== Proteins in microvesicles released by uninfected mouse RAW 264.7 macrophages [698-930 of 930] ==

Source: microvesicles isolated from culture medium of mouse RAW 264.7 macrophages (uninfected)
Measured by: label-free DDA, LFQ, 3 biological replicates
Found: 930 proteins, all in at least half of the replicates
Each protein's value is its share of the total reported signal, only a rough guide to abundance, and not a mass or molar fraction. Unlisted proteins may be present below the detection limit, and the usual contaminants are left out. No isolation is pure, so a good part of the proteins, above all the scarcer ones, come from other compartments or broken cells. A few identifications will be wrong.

rank	gene name	accession	abundance (%)
698	Hp1bp3	Q3TEA8	0.016
699	Txn2	P97493	0.016
700	Plec	Q9QXS1	0.016
701	Gfm1	Q8K0D5	0.016
702	Sf3b2	Q3UJB0	0.016
703	Prps1	Q9D7G0	0.016
704	Idh3g	P70404	0.016
705	Hk1	P17710	0.016
706	Atic	Q9CWJ9	0.016
707	Ndufs5	Q99LY9	0.016
708	Man2b1	O09159	0.016
709	Nsf	P46460	0.016
710	Matr3	Q8K310	0.016
711	Q8C708	Q8C708	0.016
712	Pdcd6	P12815	0.016
713	Tsg101	Q61187	0.016
714	Myef2	Q8C854	0.016
715	Ivd	Q9JHI5	0.016
716	Wdr12	Q9JJA4	0.016
717	Hsph1	Q61699	0.016
718	Rps17	P63276	0.016
719	Rhog	P84096	0.016
720	Cpne1	Q8C166	0.016
721	Eprs1	Q8CGC7	0.016
722	Anxa6	P14824	0.016
723	Lsm8	Q6ZWM4	0.016
724	Pck2	Q8BH04	0.016
725	Eif4g1	Q6NZJ6	0.016
726	Rab2a/Rab2b	P53994	0.016
727	Atp6v1c1	Q9Z1G3	0.015
728	Cnpy4	Q8BQ47	0.015
729	Ppa2	Q91VM9	0.015
730	Hmgcl	P38060	0.015
731	Tpd52	Q62393	0.015
732	Tmem176b	Q9R1Q6	0.015
733	Coa3	Q9D2R6	0.015
734	Cpne3	Q8BT60	0.015
735	Ostf1	Q62422	0.015
736	Fcgr1	P26151	0.015
737	Dnajc7	Q9QYI3	0.015
738	Slc44a1	Q6X893	0.014
739	Slc37a2	Q9WU81	0.014
740	Mapre1	Q61166	0.014
741	Pes1	Q9EQ61	0.014
742	Hadhb	Q99JY0	0.014
743	Rpn1	Q91YQ5	0.014
744	Picalm	Q7M6Y3	0.014
745	Hnrnpa0	Q9CX86	0.014
746	Ythdf2	Q91YT7	0.014
747	Ptprj	Q64455	0.014
748	Bin1	O08539	0.014
749	Dpysl2	O08553	0.014
750	Hmga1	P17095	0.014
751	Tlr2	Q9QUN7	0.014
752	Vps37c	Q8R105	0.014
753	Csf1r	P09581	0.014
754	Uba1	Q02053	0.014
755	Immt	Q8CAQ8	0.014
756	Blvra	Q9CY64	0.014
757	Capza2	P47754	0.014
758	Arf4	P61750	0.014
759	Bst2	Q8R2Q8	0.013
760	Psmc3	O88685	0.013
761	Ppm1g	Q61074	0.013
762	Nmt1	O70310	0.013
763	Srrt	Q99MR6	0.013
764	Rab8b	P61028	0.013
765	Apex1	P28352	0.013
766	Szrd1	Q6NXN1	0.013
767	Mycbp	Q9EQS3	0.013
768	Dnmt1	P13864	0.013
769	Racgap1	Q9WVM1	0.013
770	Snrpc	Q62241	0.013
771	Ndrg2	Q9QYG0	0.013
772	Ppp1r14b	Q62084	0.013
773	Psmc5	P62196	0.012
774	Cndp2	Q9D1A2	0.012
775	Lpl	P11152	0.012
776	Ppp1r18	Q8BQ30	0.012
777	Hprt1	P00493	0.012
778	Cd180	Q62192	0.012
779	Lonp1	Q8CGK3	0.012
780	Snd1	Q78PY7	0.012
781	Tes	P47226	0.012
782	Eif3b	Q8JZQ9	0.012
783	Gorasp2	Q99JX3	0.012
784	Max	P28574	0.012
785	Adam10	O35598	0.012
786	Acadvl	P50544	0.012
787	Eif6	O55135	0.012
788	Lars1	Q8BMJ2	0.012
789	Wdr77	Q99J09	0.012
790	Rab14	Q91V41	0.012
791	Nifk	Q91VE6	0.012
792	Copa	Q8CIE6	0.012
793	Ndufa7	Q9Z1P6	0.012
794	Rplp1	P47955	0.011
795	Zc3hav1	Q3UPF5	0.011
796	Macroh2a1	Q9QZQ8	0.011
797	Alyref/Alyref2	O08583	0.011
798	Psmd9	Q9CR00	0.011
799	Myo1c	Q9WTI7	0.011
800	Lrrfip1	Q3UZ39	0.011
801	Vdac2	Q60930	0.011
802	Creg1	O88668	0.011
803	Rrbp1	Q99PL5	0.011
804	Septin7	O55131	0.011
805	Asns	Q61024	0.011
806	Coa7	Q921H9	0.011
807	Cpsf6	Q6NVF9	0.011
808	Rbm14	Q8C2Q3	0.011
809	Ethe1	Q9DCM0	0.011
810	Tars1	Q9D0R2	0.01
811	Prmt1	Q9JIF0	0.01
812	Jpt1	P97825	0.01
813	Inpp5d	Q9ES52	0.01
814	Lpxn	Q99N69	0.01
815	Ddost	O54734	0.01
816	Snrnp70	Q62376	0.01
817	Adrm1	Q9JKV1	0.01
818	Elavl1	P70372	0.0099
819	Snx9	Q91VH2	0.0099
820	Ehd1	Q9WVK4	0.0099
821	Shtn1	Q8K2Q9	0.0098
822	Stub1	Q9WUD1	0.0098
823	Nop56	Q9D6Z1	0.0097
824	Cdc37	Q61081	0.0097
825	Psmd1	Q3TXS7	0.0097
826	Coq9	Q8K1Z0	0.0097
827	Anpep	P97449	0.0096
828	Mrps23	Q8VE22	0.0096
829	Nup93	Q8BJ71	0.0095
830	Ppp1cc/Ppp1cb/Ppp1ca	P63087	0.0095
831	Ube2k	P61087	0.0095
832	Tpp2	Q64514	0.0094
833	Dnttip2	Q8R2M2	0.0094
834	Ndufa10	Q99LC3	0.0093
835	Sgta	Q8BJU0	0.0092
836	Tcea1	P10711	0.0092
837	Cyfip1/Cyfip2	Q7TMB8	0.0092
838	Ppp1r7	Q3UM45	0.0092
839	Dnph1	Q80VJ3	0.0092
840	Hmgn2	P09602	0.0092
841	Acaa2	Q8BWT1	0.0092
842	Bckdha	P50136	0.0091
843	Fyb1	O35601	0.009
844	Skp1	Q9WTX5	0.0089
845	Yars1	Q91WQ3	0.0089
846	Gls	D3Z7P3	0.0089
847	Ppp2ca/Ppp2cb	P63330	0.0089
848	Txnrd1	Q9JMH6	0.0088
849	Psmd3	P14685	0.0087
850	Iars2	Q8BIJ6	0.0086
851	Dars1	Q922B2	0.0086
852	Rbm17	Q8JZX4	0.0085
853	Psmc4	P54775	0.0085
854	Prpf8	Q99PV0	0.0085
855	Notch2	O35516	0.0085
856	Mcm6	P97311	0.0084
857	Idi1	P58044	0.0084
858	Vps35	Q9EQH3	0.0083
859	Naa11/Naa10	Q3UX61	0.0083
860	Dync1h1	Q9JHU4	0.0082
861	Mmut	P16332	0.0081
862	Fdx2	Q9CPW2	0.0081
863	Napa	Q9DB05	0.0081
864	Hal	P35492	0.008
865	Ranbp3	Q9CT10	0.0079
866	Gaa	P70699	0.0078
867	Gmps	Q3THK7	0.0077
868	Ap2m1	P84091	0.0076
869	Rp2	Q9EPK2	0.0075
870	Atp2a2/Atp2a3	O55143	0.0074
871	Mta2	Q9R190	0.0074
872	Vamp3/Vamp2	P63024	0.0074
873	Slc6a12	P31651	0.0073
874	Lin7c/Lin7b/Lin7a	O88952	0.0073
875	Nherf1	P70441	0.0073
876	Dkc1	Q9ESX5	0.0072
877	Dync1i2	O88487	0.0072
878	Comp	Q9R0G6	0.0071
879	Zranb2	Q9R020	0.0071
880	Luc7l3	Q5SUF2	0.007
881	Ncaph	Q8C156	0.007
882	Rftn1	Q6A0D4	0.007
883	Adss2	P46664	0.0069
884	Sdc4	O35988	0.0069
885	Slc25a4	P48962	0.0069
886	Nras/Hras/Kras	P08556	0.0069
887	Me2	Q99KE1	0.0069
888	Cdc5l	Q6A068	0.0068
889	Uchl3/Uchl4	Q9JKB1	0.0068
890	Prep	Q9QUR6	0.0067
891	Rtcb	Q99LF4	0.0067
892	Zc3h15	Q3TIV5	0.0066
893	Hypk	Q9CR41	0.0066
894	Pitrm1	Q8K411	0.0066
895	Mars1	Q68FL6	0.0066
896	Sec23b/Sec23a	Q9D662	0.0065
897	Ero1b	Q8R2E9	0.0065
898	Col3a1	P08121	0.0064
899	Gba1	P17439	0.0064
900	Ndufv1	Q91YT0	0.0063
901	Mov10	P23249	0.0063
902	Tbcb	Q9D1E6	0.0063
903	Rdx	P26043	0.006
904	Sh3kbp1	Q8R550	0.0058
905	Api5	O35841	0.0058
906	Uhrf1	Q8VDF2	0.0056
907	Ube2i	P63280	0.0056
908	Flnb	Q80X90	0.0055
909	Hmga2	P52927	0.0054
910	Nup214	Q80U93	0.0054
911	Adk	P55264	0.0054
912	Lap3	Q9CPY7	0.0053
913	Mrps9	Q9D7N3	0.0053
914	Kif5b/Kif5c/Kif5a	Q61768	0.0053
915	Gnl3	Q8CI11	0.0053
916	Ccdc124	Q9D8X2	0.0052
917	Pnn	O35691	0.0052
918	Ykt6	Q9CQW1	0.0051
919	Otub1	Q7TQI3	0.0051
920	Ddb1	Q3U1J4	0.005
921	Ncbp2	Q9CQ49	0.0049
922	Parp12	Q8BZ20	0.0049
923	Slk	O54988	0.0048
924	Apobr	Q8VBT6	0.0048
925	Rrp1	P56183	0.0047
926	Tmed2	Q9R0Q3	0.0046
927	Atxn2	O70305	0.0045
928	Supt16h	Q920B9	0.0043
929	Nadk	P58058	0.0042
930	Smarca4	Q3TKT4	0.0034